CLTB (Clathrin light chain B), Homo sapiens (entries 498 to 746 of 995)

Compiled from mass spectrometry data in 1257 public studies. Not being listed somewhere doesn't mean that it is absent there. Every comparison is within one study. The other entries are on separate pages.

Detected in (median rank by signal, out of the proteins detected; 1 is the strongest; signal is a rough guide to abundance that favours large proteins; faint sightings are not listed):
skin tumor; no. 1900 of 6500 (1 study)
143B cells; no. 1600 of 4500 (1 study)
SK-N-BE(2) cells; no. 1900 of 6600 (2 studies, 1300 to 2400)
EOL-1 cells; no. 1800 of 5900 (1 study)
iris; no. 1200 of 2800 (1 study)
amniotic fluid cells; no. 1100 of 2200 (2 studies, 980 to 1200)
thyroid gland; no. 1500 of 4000 (3 studies, 720 to 1800)
DLD-1 cells; no. 1400 of 3800 (7 studies, 820 to 2400)
gastric tumor tissue; no. 900 of 1500 (1 study)
SK-MEL-28 cells; no. 2400 of 11000 (1 study)
3D intestinal model (Homo sapiens with Entamoeba histolytica); no. 820 of 1200 (1 study)
RKO cells; no. 1800 of 5900 (7 studies, 730 to 2600)
tonsil; no. 1700 of 5000 (1 study)
PEO1 cells; no. 1900 of 6300 (1 study)
medulloblastoma; no. 2100 of 7700 (2 studies, 1800 to 2300)
HT-29 cells; no. 2000 of 7500 (5 studies, 1000 to 2500)
pancreatic duct-like organoids; no. 1700 of 5000 (2 studies, 1300 to 2100)
SW480 and SW620 cells; no. 1400 of 3700 (1 study)
paraganglioma; no. 1400 of 3500 (1 study)
Huh7 cells (Homo sapiens with Severe acute respiratory syndrome coronavirus 2); no. 1800 of 5900 (2 studies, 900 to 2800)
C-33 A cells; no. 880 of 1400 (1 study)
chronic lymphocytic leukemia cells; no. 1500 of 4000 (2 studies, 1400 to 1700)
iPSC-derived microglia; no. 2000 of 6700 (2 studies, 1900 to 2000)
MEL202 R625G-DEG cells; no. 2200 of 7900 (1 study)
cerebral organoids; no. 1900 of 6100 (7 studies, 950 to 3600)
A549-ACE2 cells; no. 1800 of 5400 (2 studies, 1700 to 1900)
thrombus; no. 1200 of 2300 (1 study)
OCI-AML5 cells; no. 1900 of 5900 (1 study)
K029A cells; no. 1900 of 6300 (1 study)
SD-1 cells; no. 1800 of 5700 (1 study)
SKM-1 cells; no. 1900 of 6000 (1 study)
MUTZ-3 cells; no. 1600 of 4200 (1 study)
A549-ACE2 cells (Homo sapiens with Severe acute respiratory syndrome coronavirus 2); no. 1800 of 5400 (2 studies, 1700 to 1900)
activated CD4+ T cells; no. 1400 of 3400 (1 study)
SK-N-SH cells (Homo sapiens with Japanese encephalitis virus); no. 1400 of 3200 (1 study)
bone marrow leukemic blasts; no. 1200 of 2200 (1 study)
cytotrophoblast progenitor cells; no. 1300 of 2900 (1 study)
tumor pericytes; no. 1800 of 5600 (1 study)
BE(2)-C cells; no. 1800 of 5400 (2 studies, 1600 to 2100)
A549 cells (Homo sapiens with Influenza A virus); no. 2100 of 7100 (4 studies, 1600 to 3600)
H226 cells; no. 1400 of 3100 (1 study)
Huh7 cells (Homo sapiens with SARS coronavirus); no. 2000 of 6500 (1 study)
neural stem cells; no. 2300 of 8400 (2 studies, 2000 to 2500)
NB1 cells; no. 2300 of 8300 (2 studies, 1900 to 2600)
dermal microvascular endothelial cells; no. 2000 of 6700 (2 studies, 1900 to 2100)
pluripotent stem cell-derived neurons; no. 1600 of 4100 (1 study)
HCA2 fibroblasts; no. 1100 of 2000 (1 study)
1BR3-hTERT cells; no. 2200 of 7400 (1 study)
brain organoids (Homo sapiens with Oropouche virus); no. 1800 of 5200 (1 study)
MD55A3 cells; no. 2200 of 7700 (1 study)
pancreatic tumor epithelium; no. 1400 of 3200 (1 study)
frontal lobe; no. 1400 of 3000 (1 study)
embryoid bodies; no. 2200 of 7200 (1 study)
MM6 cells; no. 2000 of 5900 (1 study)
293T cells (Homo sapiens with Severe acute respiratory syndrome coronavirus 2); no. 2200 of 7600 (1 study)
peripheral blood AML blasts; no. 1900 of 5500 (1 study)
Caki-2 cells; no. 1500 of 3300 (1 study)
PLB-985 cells; no. 2000 of 5900 (1 study)
regulatory T cells; no. 1400 of 3100 (1 study)
OCI cells; no. 1400 of 2900 (1 study)
Huh7 cells (Homo sapiens with Poliovirus); no. 1100 of 1800 (1 study)
Ramos cells; no. 1900 of 5400 (4 studies, 1300 to 2600)
OVCAR-3 cells; no. 2200 of 7300 (3 studies, 880 to 2400)
SET-2 cells; no. 2000 of 5900 (1 study)
SH-SY5Y cells; no. 2200 of 7500 (12 studies, middle half 1600 to 2600)
patient-derived glioblastoma cells; no. 1700 of 4100 (1 study)
HEL92.1.7 cells; no. 2000 of 5800 (1 study)
pancreatic cancer cell lines; no. 1500 of 3500 (1 study)
THP-1 cells (Homo sapiens with Mycobacterium marinum); no. 1400 of 3100 (1 study)
intracellular in epithelial cells (Pseudomonas aeruginosa with Homo sapiens); no. 1700 of 4200 (1 study)
induced hepatocytes; no. 2000 of 5900 (1 study)
A-498 cells; no. 1900 of 5300 (2 studies, 1700 to 2100)
SU.86.86 cells; no. 2300 of 7900 (1 study)
SK-N-SH cells; no. 1500 of 3300 (1 study)
peripheral blood leukemia cells; no. 2000 of 5600 (3 studies, 1900 to 2100)
TEX cells; no. 2200 of 6800 (1 study)
SK-N-SH cells (Homo sapiens with West Nile virus); no. 1500 of 3200 (1 study)
kidney organoids; no. 1600 of 3500 (1 study)
air-liquid interface bronchial epithelial cultures (Homo sapiens with Rhinovirus C); no. 1200 of 1900 (1 study)
bone marrow reticulocytes; no. 1100 of 1700 (1 study)
liver; no. 1900 of 4900 (14 studies, middle half 1500 to 2500)
fibroblasts (Homo sapiens with Murine respirovirus); no. 2300 of 7300 (1 study)
A549 cells (Homo sapiens with Simian adenovirus Y25 with Severe acute respiratory syndrome coronavirus 2); no. 2100 of 6400 (1 study)
SW1463 cells; no. 2500 of 8600 (1 study)
2102Ep cells; no. 1500 of 3200 (1 study)
chorionic villi; no. 1000 of 1500 (1 study)
KG-1 cells; no. 2100 of 6000 (1 study)
OV231 cells; no. 2300 of 7200 (1 study)
meninges; no. 1400 of 2800 (2 studies, 1300 to 1500)
iPSC-derived myoblasts; no. 2000 of 5700 (1 study)
bone marrow stromal stem cells; no. 1600 of 3700 (1 study)
astrocytes (Homo sapiens with Severe acute respiratory syndrome coronavirus 2); no. 2000 of 5600 (1 study)
colon cancer cells; no. 2100 of 6100 (1 study)
Caki-1 cells; no. 1600 of 3400 (1 study)
intestinal epithelial cell monolayers; no. 2000 of 5500 (1 study)
RD cells; no. 2400 of 7700 (2 studies, 2300 to 2500)
ECRF24 cells; no. 1600 of 3300 (1 study)
ERα-CALUX cells; no. 1900 of 4700 (1 study)
HepG2 cells; no. 2100 of 6200 (15 studies, middle half 1400 to 2500)
carotid atherosclerotic plaque; no. 1500 of 3000 (2 studies, 700 to 2300)
iPSC-derived midbrain progenitor cells; no. 2200 of 6700 (1 study)
small airway; no. 1400 of 2600 (1 study)
lung microvascular endothelial cells; no. 1900 of 4600 (1 study)
RERF-LC-KJ cells; no. 1600 of 3300 (1 study)
CD3+ T cells; no. 1500 of 3100 (1 study)
LGG275 astrocytoma cells; no. 2000 of 5300 (1 study)
BT40 cells; no. 1900 of 4600 (1 study)
conventional CD4+ T cells; no. 1500 of 3000 (1 study)
SW620 cells; no. 2300 of 6700 (4 studies, 1600 to 3300)
SeAx cells; no. 1600 of 3500 (1 study)
NCI-H23 cells; no. 2100 of 5400 (2 studies, 1100 to 3100)
MDA-MB-415 cells; no. 1800 of 4000 (1 study)
skeletal muscle; no. 1500 of 2700 (5 studies, 1300 to 2100)
astrocytes (Homo sapiens with Human immunodeficiency virus 1 with Severe acute respiratory syndrome coronavirus 2); no. 2100 of 5600 (1 study)
Huh7 cells (Homo sapiens with MERS coronavirus); no. 2400 of 6900 (1 study)
trophoblast stem cells; no. 2100 of 5200 (2 studies, 1700 to 2400)
HPAC cells; no. 1400 of 2400 (3 studies, 980 to 2100)
293T cells; no. 2100 of 5400 (2 studies, 1900 to 2300)
stem cell-derived islets; no. 2000 of 4700 (1 study)
retinal pigment epithelium; no. 2400 of 7100 (1 study)
dermis; no. 1400 of 2300 (3 studies, 360 to 1600)
DKFZ-BT66 cells; no. 2200 of 5700 (1 study)
neural stem cell spheroids; no. 1500 of 2600 (1 study)
Ewing sarcoma xenograft tumors (Homo sapiens with Mus musculus); no. 2200 of 5600 (1 study)
thoracic aorta; no. 2400 of 6800 (1 study)
bronchoalveolar lavage fluid; no. 1700 of 3300 (2 studies, 940 to 2400)
NCI-H1975 cells; no. 2600 of 7900 (1 study)
Huh7 cells (Homo sapiens with Dengue virus); no. 1300 of 1800 (1 study)
KBM-7 cells; no. 2600 of 7500 (1 study)
HepaRG cells; no. 1400 of 2300 (2 studies, 1400 to 1500)
kidney tubulointerstitium; no. 2500 of 6800 (1 study)
myotubes; no. 1500 of 2500 (3 studies, 1200 to 2700)
induced pluripotent stem cells; no. 2600 of 7700 (10 studies, middle half 2300 to 2900)
differentiated neural progenitor cells; no. 2300 of 5900 (1 study)
RMG-1 cells; no. 1500 of 2500 (1 study)
RC-K8 cells; no. 2700 of 7800 (1 study)
RPE1 cells; no. 1700 of 3000 (3 studies, 1300 to 1900)
C1R cells; no. 1400 of 2200 (1 study)
A549 cells (Homo sapiens with Human adenovirus C serotype 5); no. 2300 of 5600 (1 study)
HSMM-C3 cells; no. 2000 of 4100 (1 study)
KARPAS-45 cells; no. 1800 of 3400 (1 study)
Panc 10.05 cells; no. 2300 of 5500 (1 study)
pluripotent stem cells; no. 2300 of 5600 (1 study)
SK-N-BE(2)-C cells; no. 2100 of 4700 (1 study)
1321N1 cells; no. 3200 of 11000 (1 study)
ME-1 cells; no. 2400 of 5800 (1 study)
brainstem; no. 2000 of 4000 (1 study)
midbrain organoids; no. 2100 of 4400 (2 studies, 960 to 3200)
PSN1 cells; no. 3000 of 8900 (1 study)
stem cell-derived cerebral organoids; no. 2400 of 5600 (1 study)
occipital artery; no. 2100 of 4200 (1 study)
MOLT-4 cells; no. 2400 of 5600 (2 studies, 2300 to 2500)
urothelial tumoroids; no. 2000 of 3800 (1 study)
hESC-derived organoids; no. 2700 of 7200 (1 study)
ES-2 cells; no. 2200 of 4800 (1 study)
naive pluripotent stem cells; no. 2100 of 4300 (1 study)
carotid artery; no. 1500 of 2200 (1 study)
DKFZ-BT40 cells; no. 2400 of 5600 (1 study)
mammary epithelial and breast cancer cell lines; no. 2100 of 4300 (1 study)
H4 neuroglioma cells; no. 1900 of 3500 (1 study)
iPSC-derived cortical neurons; no. 2400 of 5500 (2 studies, 1800 to 3000)
DU145 cells; no. 2600 of 6200 (2 studies, 1300 to 3900)
U-87 MG cells; no. 2800 of 7400 (3 studies, 1400 to 5200)
low-density neutrophils; no. 1900 of 3200 (1 study)
rectal cancer; no. 2100 of 4000 (1 study)
HFFF-TERT fibroblasts (Homo sapiens with human cytomegalovirus); no. 2500 of 5800 (1 study)
HSB-2 cells; no. 1900 of 3300 (1 study)
MOLT-16 cells; no. 1900 of 3400 (1 study)
cardiac fibroblasts; no. 2100 of 3900 (1 study)
NIH:OVCAR-3 cells; no. 2400 of 4900 (1 study)
ACHN cells; no. 2000 of 3400 (1 study)
NCI-H929 cells; no. 3100 of 8500 (1 study)
urothelial tumor cells; no. 2100 of 3700 (1 study)
SK-N-BE(2) cells (Homo sapiens with Human alphaherpesvirus 3); no. 2500 of 5600 (1 study)
cultured adipocytes; no. 2600 of 6000 (1 study)
pelvis; no. 2500 of 5400 (1 study)
KM12 cells; no. 2500 of 5500 (2 studies, 2200 to 2800)
temporal artery; no. 2200 of 4200 (1 study)
internal thoracic artery endothelial cells; no. 1900 of 3000 (1 study)
lung adenocarcinoma cells; no. 2900 of 7100 (2 studies, 2500 to 3300)
iPSC-derived cardiac cells; no. 2900 of 6800 (1 study)
A549 cells (Homo sapiens with Influenza B virus); no. 2500 of 5300 (1 study)
WaGa cells (Homo sapiens with Merkel cell polyomavirus); no. 2200 of 4000 (1 study)
soleus muscle; no. 2700 of 5800 (1 study)
olfactory mucosa; no. 2000 of 3300 (1 study)
MDA-MB-468 cells; no. 2700 of 5600 (5 studies, 1100 to 3700)
iPSC-derived astrocytes; no. 3000 of 6800 (4 studies, 1700 to 3600)
stem cell-derived cardiomyocyte aggregates; no. 2300 of 4000 (1 study)
LOUCY cells; no. 2200 of 3600 (1 study)
P12-ICHIKAWA cells; no. 2100 of 3300 (1 study)
NB4 cells; no. 2600 of 4900 (2 studies, 2200 to 2900)
Expi293F cells; no. 2100 of 3400 (1 study)
glioblastoma stem cells; no. 2100 of 3400 (1 study)
endothelial cells; no. 2400 of 4300 (1 study)
ALL-SIL cells; no. 2100 of 3300 (1 study)
C3A cells; no. 2200 of 3400 (1 study)
HMEC-1 cells; no. 2200 of 3300 (1 study)
skull bone marrow; no. 2500 of 4300 (1 study)
451Lu cells; no. 2400 of 4000 (1 study)
bladder cancer cell lines; no. 2700 of 4900 (1 study)
embryonic stem cells; no. 3300 of 7200 (5 studies, 1800 to 4200)
H4 cells; no. 2800 of 5100 (1 study)
AML blasts; no. 2900 of 5800 (2 studies, 1900 to 4000)
MKL-1 cells (Homo sapiens with Merkel cell polyomavirus); no. 2400 of 3900 (1 study)
AML cells; no. 3000 of 5800 (4 studies, 1500 to 3300)
cancer cell lines; no. 3300 of 6900 (2 studies, 2700 to 3900)
iPSC-derived podocytes; no. 2300 of 3400 (1 study)
testis; no. 3000 of 5700 (1 study)
Ishikawa cells; no. 2900 of 5400 (2 studies, 1700 to 4100)
AsPC-1 cells; no. 2600 of 4000 (3 studies, 1100 to 2600)
H9 embryonic stem cells; no. 2700 of 4600 (1 study)
NCI-H660 cells; no. 4000 of 9500 (1 study)
PeTa cells; no. 2500 of 3700 (1 study)
JJN-3 cells; no. 3800 of 8400 (1 study)
HLE-B3 cells; no. 2800 of 4600 (1 study)
CCRF-CEM cells; no. 2500 of 3600 (1 study)
acute myeloid leukemia cells; no. 2800 of 4300 (1 study)
RH36 cells; no. 2800 of 4300 (1 study)
KYSE-270 cells; no. 3800 of 8300 (1 study)
LM2 cells; no. 3700 of 7400 (1 study)
COR-L24 cells; no. 4000 of 8500 (1 study)
MDA-MB-231-LM2 cells; no. 3200 of 5600 (1 study)
T2 cells; no. 3000 of 4700 (1 study)
renal proximal tubular epithelial cells; no. 3800 of 7500 (1 study)
CD34+ bone marrow cells; no. 2800 of 4100 (1 study)
pelvis bone marrow; no. 3200 of 5500 (1 study)
sperm; no. 3600 of 6800 (2 studies, 2700 to 4500)
trophectoderm-like cells; no. 4100 of 8600 (1 study)
NT2-D1 cells; no. 3100 of 4800 (1 study)
renal proximal tubular epithelial cells (Homo sapiens with BK polyomavirus); no. 3900 of 7500 (1 study)
HL-60 cells; no. 3600 of 5700 (3 studies, 2600 to 3800)
prostate cancer organoids; no. 4100 of 7100 (1 study)
placenta barrier model; no. 4200 of 7000 (1 study)
A673 cells; no. 4100 of 6300 (1 study)
iPSC-derived neurons; no. 4400 of 6900 (3 studies, 930 to 4400)
cultured breast cell line; no. 4800 of 6900 (1 study)
osteoblasts; no. 4900 of 7100 (1 study)

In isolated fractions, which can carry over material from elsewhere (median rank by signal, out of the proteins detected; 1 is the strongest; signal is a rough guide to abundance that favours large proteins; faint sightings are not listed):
hippocampus, RIPA buffer extract; no. 55 of 4200 (1 study)
hippocampus, lysis buffer extract; no. 93 of 4300 (1 study)
BxPC-3 cells, culture medium; no. 120 of 2600 (1 study)
frontal cortex, high-speed pellet; no. 97 of 1100 (1 study)
retina, lysis buffer extract; no. 240 of 4400 (1 study)
MCF-7 cells, extracellular vesicles; no. 200 of 2100 (1 study)
prefrontal cortex, small extracellular vesicles; no. 130 of 510 (1 study)
appendix, lysosome-enriched fraction; no. 270 of 2100 (1 study)
endothelial cell-pericyte junctions, cell-cell junctions; no. 160 of 630 (1 study)
retina, RIPA buffer extract; no. 430 of 4600 (1 study)
SK-OV-3 cells, extracellular vesicles; no. 220 of 1200 (1 study)
SK-MEL-147 cells, extracellular vesicles; no. 140 of 500 (1 study)